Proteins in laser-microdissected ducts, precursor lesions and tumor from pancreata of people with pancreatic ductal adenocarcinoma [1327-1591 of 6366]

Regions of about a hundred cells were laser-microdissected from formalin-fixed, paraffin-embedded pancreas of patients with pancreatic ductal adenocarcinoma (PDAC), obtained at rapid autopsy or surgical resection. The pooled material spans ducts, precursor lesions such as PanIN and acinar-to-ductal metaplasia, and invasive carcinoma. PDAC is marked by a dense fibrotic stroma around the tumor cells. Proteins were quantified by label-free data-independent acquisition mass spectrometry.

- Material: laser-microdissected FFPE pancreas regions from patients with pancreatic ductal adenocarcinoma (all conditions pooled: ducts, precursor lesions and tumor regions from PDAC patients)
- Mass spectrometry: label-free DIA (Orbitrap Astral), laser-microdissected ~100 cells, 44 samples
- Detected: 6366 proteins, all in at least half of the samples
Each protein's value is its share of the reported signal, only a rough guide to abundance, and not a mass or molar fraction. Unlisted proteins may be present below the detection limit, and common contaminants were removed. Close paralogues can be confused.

Golgi apparatus protein 1 (GLG1): 110 ppm; DnaJ homolog subfamily C member 8 (DNAJC8): 110 ppm; Calcium-dependent secretion activator 2 (CADPS2): 110 ppm, found in 39 of 44; Uroporphyrinogen decarboxylase (UROD): 110 ppm, found in 43 of 44; Haloacid dehalogenase-like hydrolase domain-containing 5 (HDHD5): 110 ppm, found in 43 of 44; Histone deacetylase complex subunit SAP18 (SAP18): 110 ppm; Proteasome activator complex subunit 3 (PSME3): 110 ppm; eIF5-mimic protein 2 (BZW1): 110 ppm; Leukotriene A-4 hydrolase (LTA4H): 110 ppm; Glycylpeptide N-tetradecanoyltransferase 1 (NMT1): 110 ppm; Sigma intracellular receptor 2 (TMEM97): 110 ppm, found in 41 of 44; Nuclear autoantigenic sperm protein (NASP): 110 ppm; Transcription factor A, mitochondrial (TFAM): 110 ppm; Chloride intracellular channel protein 4 (CLIC4): 100 ppm; Ubiquitin carboxyl-terminal hydrolase isozyme L3 (UCHL3): 100 ppm, found in 43 of 44; Protein kinase C alpha type (PRKCA): 100 ppm, found in 43 of 44; Glutamine--tRNA ligase (QARS1): 100 ppm; C-terminal-binding protein 2 (CTBP2): 100 ppm; Villin-1 (VIL1): 100 ppm, found in 34 of 44; Guanine nucleotide-exchange factor SEC12 (PREB): 100 ppm; Elongin-B (ELOB): 100 ppm; Caprin-1 (CAPRIN1): 100 ppm; NAD-dependent malic enzyme, mitochondrial (ME2): 100 ppm; Large proline-rich protein BAG6 (BAG6): 100 ppm.
Cytoplasmic aconitate hydratase (ACO1): 100 ppm; Prolargin (PRELP): 100 ppm; ATP-dependent RNA helicase DDX42 (DDX42): 100 ppm; Bifunctional coenzyme A synthase (COASY): 100 ppm; Ras-related protein Rab-5A (RAB5A): 100 ppm; U5 small nuclear ribonucleoprotein 40 kDa protein (SNRNP40): 100 ppm; NADH dehydrogenase [ubiquinone] 1 alpha subcomplex subunit 5 (NDUFA5): 100 ppm, found in 43 of 44; Astrocytic phosphoprotein PEA-15 (PEA15): 100 ppm; Tapasin (TAPBP): 100 ppm, found in 42 of 44; Protein phosphatase 1 regulatory subunit 14B (PPP1R14B): 100 ppm; Endoplasmic reticulum aminopeptidase 1 (ERAP1): 100 ppm; Cleavage stimulation factor subunit 2 (CSTF2): 100 ppm; Cytochrome b-c1 complex subunit 8 (UQCRQ): 100 ppm; Succinate--CoA ligase [GDP-forming] subunit beta, mitochondrial (SUCLG2): 100 ppm; Nucleoside diphosphate kinase 3 (NME3): 100 ppm; Protein S100-A8 (S100A8): 100 ppm; Palmitoyl-protein thioesterase ABHD10, mitochondrial (ABHD10): 100 ppm; Acyl-protein thioesterase 2 (LYPLA2): 100 ppm; Tropomodulin-3 (TMOD3): 100 ppm; sn-1-specific diacylglycerol lipase ABHD11 (ABHD11): 100 ppm; Nicotinate phosphoribosyltransferase (NAPRT): 100 ppm, found in 42 of 44; Polycystin-2 (PKD2): 100 ppm, found in 29 of 44; Complement C1q subcomponent subunit B (C1QB): 100 ppm, found in 39 of 44; Protein NDRG2 (NDRG2): 100 ppm, found in 40 of 44.
Transformer-2 protein homolog alpha (TRA2A): 100 ppm; Gamma-enolase (ENO2): 100 ppm; Inverted formin-2 (INF2): 100 ppm; Calcium/calmodulin-dependent protein kinase type II subunit delta (CAMK2D): 100 ppm; Apolipoprotein A-II (APOA2): 100 ppm, found in 43 of 44; Coiled-coil domain-containing protein 124 (CCDC124): 100 ppm; E3 ubiquitin/ISG15 ligase TRIM25 (TRIM25): 100 ppm; HLA class I histocompatibility antigen, C alpha chain (HLA-C): 100 ppm, found in 38 of 44; Protein NDRG1 (NDRG1): 100 ppm, found in 42 of 44; Tubulin--tyrosine ligase-like protein 12 (TTLL12): 100 ppm; Protein phosphatase 1 regulatory subunit 7 (PPP1R7): 100 ppm; Tensin-1 (TNS1): 100 ppm, found in 43 of 44; Tax1-binding protein 3 (TAX1BP3): 100 ppm; Very-long-chain enoyl-CoA reductase (TECR): 100 ppm; Rab GDP dissociation inhibitor alpha (GDI1): 100 ppm; Membrane-bound acylglycerophosphatidylinositol O-acyltransferase MBOAT7 (MBOAT7): 100 ppm; Chromodomain-helicase-DNA-binding protein 4 (CHD4): 100 ppm; Olfactomedin-4 (OLFM4): 100 ppm, found in 36 of 44; Tight junction protein 1 (TJP1): 100 ppm; Protein POF1B (POF1B): 99 ppm, found in 38 of 44; Golgi reassembly-stacking protein 2 (GORASP2): 99 ppm; Adipocyte enhancer-binding protein 1 (AEBP1): 99 ppm, found in 43 of 44; Protein phosphatase 1 regulatory subunit 12A (PPP1R12A): 99 ppm; 17-beta-hydroxysteroid dehydrogenase type 2 (HSD17B2): 99 ppm, found in 29 of 44.
PDZ and LIM domain protein 3 (PDLIM3): 99 ppm, found in 39 of 44; Macrophage migration inhibitory factor (MIF): 99 ppm; Prolyl endopeptidase (PREP): 99 ppm; Probable ATP-dependent RNA helicase DDX23 (DDX23): 99 ppm; Peflin (PEF1): 98 ppm; Protein arginine N-methyltransferase 5 (PRMT5): 98 ppm; Villin-like protein (VILL): 98 ppm, found in 27 of 44; Ubiquitin-associated protein 2-like (UBAP2L): 98 ppm; Acyl-coenzyme A thioesterase 9, mitochondrial (ACOT9): 98 ppm; Endophilin-B1 (SH3GLB1): 98 ppm; Glutaminase kidney isoform, mitochondrial (GLS): 98 ppm, found in 42 of 44; Immunoglobulin kappa variable 1-5 (IGKV1-5): 98 ppm, found in 38 of 44; Spermine synthase (SMS): 98 ppm; Liver carboxylesterase 1 (CES1): 98 ppm, found in 35 of 44; Trifunctional purine biosynthetic protein adenosine-3 (GART): 98 ppm; 7-dehydrocholesterol reductase (DHCR7): 97 ppm; Nuclear pore complex protein Nup50 (NUP50): 97 ppm, found in 43 of 44; Protein Dr1 (DR1): 97 ppm; 2'-5'-oligoadenylate synthase 3 (OAS3): 97 ppm; CYFIP-related Rac1 interactor B (CYRIB): 97 ppm; Ubiquitin carboxyl-terminal hydrolase 7 (USP7): 97 ppm; TP53-binding protein 1 (TP53BP1): 97 ppm; Thioredoxin reductase 1, cytoplasmic (TXNRD1): 97 ppm; Malignant T-cell-amplified sequence 1 (MCTS1): 97 ppm.
CXXC motif containing zinc binding protein (CZIB): 97 ppm; Inositol 1,4,5-trisphosphate-gated calcium channel ITPR3 (ITPR3): 97 ppm, found in 42 of 44; Pleckstrin homology domain-containing family A member 6 (PLEKHA6): 97 ppm, found in 31 of 44; AP-1 complex subunit mu-1 (AP1M1): 97 ppm; Myosin phosphatase Rho-interacting protein (MPRIP): 96 ppm, found in 43 of 44; Drebrin (DBN1): 96 ppm, found in 38 of 44; Cell division cycle 5-like protein (CDC5L): 96 ppm; Delta(14)-sterol reductase LBR (LBR): 96 ppm; Mastermind-like protein 1 (MAML1): 96 ppm, found in 34 of 44; GDP-mannose 4,6 dehydratase (GMDS): 96 ppm; Cytosolic beta-glucosidase (GBA3): 96 ppm, found in 23 of 44; NAD(P) transhydrogenase, mitochondrial (NNT): 96 ppm; Actin-related protein 2/3 complex subunit 1A (ARPC1A): 96 ppm; Activator of 90 kDa heat shock protein ATPase homolog 1 (AHSA1): 96 ppm; Nidogen-1 (NID1): 96 ppm, found in 43 of 44; cAMP-dependent protein kinase catalytic subunit beta (PRKACB): 96 ppm; Protein PBDC1 (PBDC1): 96 ppm; Double-stranded RNA-binding protein Staufen homolog 1 (STAU1): 96 ppm; Signal peptidase complex subunit 2 (SPCS2): 95 ppm; Male-specific lethal 1 homolog (MSL1): 95 ppm, found in 36 of 44; Acidic leucine-rich nuclear phosphoprotein 32 family member E (ANP32E): 95 ppm; Dynamin-1-like protein (DNM1L): 95 ppm; RNA-binding protein 12B (RBM12B): 95 ppm; NAD(P)H-hydrate epimerase (NAXE): 95 ppm.
Scaffold attachment factor B2 (SAFB2): 95 ppm; Pre-mRNA-splicing factor SPF27 (BCAS2): 95 ppm; Protein S100-A14 (S100A14): 95 ppm, found in 40 of 44; MARCKS-related protein (MARCKSL1): 95 ppm; Regulator of microtubule dynamics protein 3 (RMDN3): 95 ppm, found in 43 of 44; Signal recognition particle 9 kDa protein (SRP9): 95 ppm, found in 43 of 44; Large ribosomal subunit protein eL39 (RPL39/RPL39P5): 95 ppm; Adenosine 3'-phospho 5'-phosphosulfate transporter 1 (SLC35B2): 95 ppm; Protein phosphatase Slingshot homolog 3 (SSH3): 95 ppm, found in 40 of 44; Heat shock protein 105 kDa (HSPH1): 95 ppm; Dermatopontin (DPT): 95 ppm, found in 38 of 44; Hydroxymethylglutaryl-CoA lyase, mitochondrial (HMGCL): 94 ppm; WD40 repeat-containing protein SMU1 (SMU1): 94 ppm; Nucleoprotein TPR (TPR): 94 ppm; Angiotensinogen (AGT): 94 ppm, found in 43 of 44; Galectin-9 (LGALS9): 94 ppm, found in 43 of 44; Ubiquitin-conjugating enzyme E2 L3 (UBE2L3): 94 ppm; Constitutive coactivator of PPAR-gamma-like protein 1 (FAM120A): 94 ppm; TBC1 domain family member 15 (TBC1D15): 94 ppm; THUMP domain-containing protein 1 (THUMPD1): 94 ppm, found in 43 of 44; NADH dehydrogenase [ubiquinone] iron-sulfur protein 5 (NDUFS5): 93 ppm; Alpha-soluble NSF attachment protein (NAPA): 93 ppm; Glutathione S-transferase 3, mitochondrial (MGST3): 93 ppm; Eukaryotic translation initiation factor 4 gamma 2 (EIF4G2): 93 ppm.
Isochorismatase domain-containing protein 1 (ISOC1): 93 ppm; 3-hydroxyisobutyryl-CoA hydrolase, mitochondrial (HIBCH): 93 ppm; Aldehyde dehydrogenase family 3 member A2 (ALDH3A2): 93 ppm, found in 43 of 44; Zinc finger protein 638 (ZNF638): 93 ppm; Prolyl 4-hydroxylase subunit alpha-2 (P4HA2): 93 ppm, found in 38 of 44; Succinate-semialdehyde dehydrogenase, mitochondrial (ALDH5A1): 93 ppm, found in 39 of 44; Plexin-B2 (PLXNB2): 92 ppm; Metalloproteinase inhibitor 1 (TIMP1): 92 ppm; Alpha-parvin (PARVA): 92 ppm; Filamin-C (FLNC): 92 ppm, found in 38 of 44; COP9 signalosome complex subunit 7a (COPS7A): 92 ppm; Transforming protein RhoA (RHOA): 92 ppm; Inositol monophosphatase 1 (IMPA1): 92 ppm; Ras-related protein Rab-6C (RAB6C): 92 ppm; Oxysterol-binding protein 1 (OSBP): 92 ppm; CD2-associated protein (CD2AP): 92 ppm; OCIA domain-containing protein 1 (OCIAD1): 92 ppm; NADH dehydrogenase [ubiquinone] 1 alpha subcomplex subunit 2 (NDUFA2): 92 ppm; Transmembrane emp24 domain-containing protein 2 (TMED2): 92 ppm; Sec1 family domain-containing protein 1 (SCFD1): 92 ppm; Proteasome subunit beta type-8 (PSMB8): 91 ppm, found in 43 of 44; Ribose-phosphate pyrophosphokinase 2 (PRPS2): 91 ppm; Proteasome subunit beta type-5 (PSMB5): 91 ppm; Host cell factor 1 (HCFC1): 91 ppm.
Jupiter microtubule associated homolog 2 (JPT2): 91 ppm; Ribosomal protein eL42-like (RPL36AL): 91 ppm; E3 ubiquitin-protein ligase HUWE1 (HUWE1): 91 ppm; Synaptogyrin-2 (SYNGR2): 91 ppm, found in 43 of 44; Coiled-coil and C2 domain-containing protein 1A (CC2D1A): 91 ppm; Serine/threonine-protein kinase PAK 2 (PAK2): 90 ppm; Calcium load-activated calcium channel (TMCO1): 90 ppm, found in 43 of 44; Drebrin-like protein (DBNL): 90 ppm; Mitochondrial import receptor subunit TOM70 (TOMM70): 90 ppm; Sorting and assembly machinery component 50 homolog (SAMM50): 90 ppm; Beta-glucuronidase (GUSB): 90 ppm; Immunoglobulin kappa variable 4-1 (IGKV4-1): 90 ppm, found in 40 of 44; Coiled-coil domain-containing protein 6 (CCDC6): 89 ppm; Hippocalcin-like protein 1 (HPCAL1): 89 ppm, found in 43 of 44; Ras-related protein Rab-18 (RAB18): 89 ppm; Prefoldin subunit 6 (PFDN6): 89 ppm; Mitochondrial inner membrane m-AAA protease component AFG3L2 (AFG3L2): 89 ppm; Serine/threonine-protein phosphatase 2A 55 kDa regulatory subunit B alpha isoform (PPP2R2A): 89 ppm; Rho-related GTP-binding protein RhoG (RHOG): 89 ppm; Arachidonate 5-lipoxygenase-activating protein (ALOX5AP): 88 ppm, found in 39 of 44; ATP-dependent 6-phosphofructokinase, muscle type (PFKM): 88 ppm; Ras-related protein Rab-25 (RAB25): 88 ppm, found in 29 of 44; Estradiol 17-beta-dehydrogenase 11 (HSD17B11): 88 ppm; Protein FAM3C (FAM3C): 88 ppm.
Thioredoxin domain-containing protein 12 (TXNDC12): 88 ppm, found in 43 of 44; Sorbitol dehydrogenase (SORD): 88 ppm; 3-ketoacyl-CoA thiolase, peroxisomal (ACAA1): 88 ppm, found in 43 of 44; Complement C1q subcomponent subunit C (C1QC): 88 ppm, found in 39 of 44; Protein canopy homolog 2 (CNPY2): 88 ppm; Tubulin-specific chaperone C (TBCC): 88 ppm; Methylcrotonoyl-CoA carboxylase beta chain, mitochondrial (MCCC2): 88 ppm; Carboxypeptidase Q (CPQ): 88 ppm, found in 41 of 44; ATP-binding cassette sub-family E member 1 (ABCE1): 88 ppm; Eukaryotic peptide chain release factor GTP-binding subunit ERF3A (GSPT1): 87 ppm; Splicing factor 3A subunit 3 (SF3A3): 87 ppm; Elongation factor G, mitochondrial (GFM1): 87 ppm; AP-3 complex subunit beta-1 (AP3B1): 87 ppm; Ester hydrolase C11orf54 (C11orf54): 87 ppm; Ornithine aminotransferase, mitochondrial (OAT): 87 ppm, found in 40 of 44; Citron Rho-interacting kinase (CIT): 87 ppm, found in 39 of 44; Actin-binding protein WASF2 (WASF2): 87 ppm; DNA replication licensing factor MCM3 (MCM3): 87 ppm; Hydroxysteroid dehydrogenase-like protein 2 (HSDL2): 87 ppm, found in 43 of 44; Zinc finger Ran-binding domain-containing protein 2 (ZRANB2): 87 ppm, found in 43 of 44; Mannose-1-phosphate guanylyltransferase catalytic subunit beta (GMPPB): 87 ppm; Importin-7 (IPO7): 87 ppm; Aspartate--tRNA ligase, mitochondrial (DARS2): 87 ppm; Casein kinase II subunit beta (CSNK2B): 87 ppm.
Tyrosine--tRNA ligase, cytoplasmic (YARS1): 87 ppm; Prolyl 4-hydroxylase subunit alpha-1 (P4HA1): 86 ppm, found in 43 of 44; Short-chain specific acyl-CoA dehydrogenase, mitochondrial (ACADS): 86 ppm, found in 42 of 44; DDB1- and CUL4-associated factor 13 (DCAF13): 86 ppm, found in 39 of 44; Ragulator complex protein LAMTOR1 (LAMTOR1): 86 ppm; Cold shock domain-containing protein E1 (CSDE1): 86 ppm; F-box/LRR-repeat protein 12 (FBXL12): 86 ppm, found in 43 of 44; Probable ATP-dependent RNA helicase DDX46 (DDX46): 86 ppm; RNA-binding protein 4 (RBM4): 86 ppm; Laminin subunit beta-3 (LAMB3): 86 ppm, found in 43 of 44; Band 4.1-like protein 2 (EPB41L2): 86 ppm; Golgin subfamily A member 3 (GOLGA3): 86 ppm; Dual specificity protein phosphatase 23 (DUSP23): 85 ppm; Selenide, water dikinase 1 (SEPHS1): 85 ppm; Phosphomannomutase 2 (PMM2): 85 ppm; Electrogenic sodium bicarbonate cotransporter 1 (SLC4A4): 85 ppm, found in 27 of 44; Serum paraoxonase/arylesterase 2 (PON2): 85 ppm; RNA-binding protein Musashi homolog 2 (MSI2): 85 ppm, found in 42 of 44; DNA replication licensing factor MCM7 (MCM7): 85 ppm, found in 38 of 44; Complex I assembly factor ACAD9, mitochondrial (ACAD9): 85 ppm; Pre-mRNA-processing factor 40 homolog A (PRPF40A): 85 ppm; Nuclear pore complex protein Nup160 (NUP160): 85 ppm; Endoplasmic reticulum metallopeptidase 1 (ERMP1): 85 ppm; Sorting nexin-27 (SNX27): 85 ppm.
Microtubule-associated protein 1S (MAP1S): 84 ppm; RNA exonuclease 4 (REXO4): 84 ppm, found in 41 of 44; La-related protein 1 (LARP1): 84 ppm; H/ACA ribonucleoprotein complex subunit 1 (GAR1): 84 ppm; Leucine-rich alpha-2-glycoprotein (LRG1): 84 ppm; Glycine--tRNA ligase (GARS1): 84 ppm; Guanine nucleotide-binding protein-like 1 (GNL1): 84 ppm; Sorting nexin-6 (SNX6): 84 ppm; Nuclear autoantigen Sp-100 (SP100): 83 ppm; Charged multivesicular body protein 3 (CHMP3): 83 ppm, found in 43 of 44; Immunoglobulin heavy constant gamma 4 (IGHG4): 83 ppm, found in 31 of 44; Mitochondrial dicarboxylate carrier (SLC25A10): 83 ppm; ADP-sugar pyrophosphatase (NUDT5): 83 ppm; Tight junction protein 2 (TJP2): 83 ppm, found in 43 of 44; Probable ATP-dependent RNA helicase DDX6 (DDX6): 83 ppm; Serine/threonine-protein kinase OSR1 (OXSR1): 83 ppm; Protein transport protein Sec24A (SEC24A): 83 ppm; V-type proton ATPase subunit E 1 (ATP6V1E1): 83 ppm; Golgi resident protein GCP60 (ACBD3): 83 ppm; Proteasome inhibitor PI31 subunit (PSMF1): 83 ppm, found in 43 of 44; Scinderin (SCIN): 83 ppm, found in 33 of 44; Chitinase domain-containing protein 1 (CHID1): 83 ppm; Integrin alpha-2 (ITGA2): 83 ppm; GRIP and coiled-coil domain-containing protein 1 (GCC1): 83 ppm.
Metastasis-associated protein MTA2 (MTA2): 83 ppm.